== PAIP1 N-terminal proteoform anti-FLAG pull-down versus eDHFR control in human HEK293T cells ==

Here the bait was an N-terminal proteoform of PAIP1, a protein that binds poly(A)-binding proteins to stimulate translation. It was expressed with a FLAG tag in human HEK293T cells and pulled down from lysates with anti-FLAG antibody. The comparison is with a FLAG-tagged bacterial eDHFR control. The proteoform differs from canonical PAIP1 only at its N-terminus.

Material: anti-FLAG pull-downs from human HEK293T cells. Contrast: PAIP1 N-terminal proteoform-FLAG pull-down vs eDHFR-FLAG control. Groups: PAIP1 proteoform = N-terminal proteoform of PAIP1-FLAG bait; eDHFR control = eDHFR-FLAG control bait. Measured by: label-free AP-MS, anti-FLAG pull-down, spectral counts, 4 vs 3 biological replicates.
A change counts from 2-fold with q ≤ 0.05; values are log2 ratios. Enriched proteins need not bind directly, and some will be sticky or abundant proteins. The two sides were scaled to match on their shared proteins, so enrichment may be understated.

Of 2160 proteins compared, 5 were enriched.

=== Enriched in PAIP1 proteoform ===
• PAIP1; +4.3, 4/4 agree
• PRRC2A; +2.5, 4/4 agree
• PABPC4L/PABPC4; +2.4, 4/4 agree
• DDX21; +2.3, 4/4 agree
• PABPC1/PABPC1L/PABPC5/…; +1.8, 4/4 agree

The truncated PAIP1 still co-purifies the poly(A)-binding proteins PABPC1 and PABPC4 and the helicase DDX21. PRRC2A, a large RNA-binding protein, is also among the enriched proteins.